Cpr50Cb (Cuticular protein 50Cb) in Drosophila melanogaster [Q7K2P1]

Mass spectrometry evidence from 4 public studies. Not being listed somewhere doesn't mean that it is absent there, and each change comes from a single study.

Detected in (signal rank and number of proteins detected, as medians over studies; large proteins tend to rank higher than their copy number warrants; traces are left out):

female reproductive tract | #520 of 1700 (1 study)
head | #1600 of 5800 (2 studies, 800 to 2400)

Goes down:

indirect flight muscles of adult Drosophila melanogaster | salm knockdown vs wild type | 2.4x (n=2)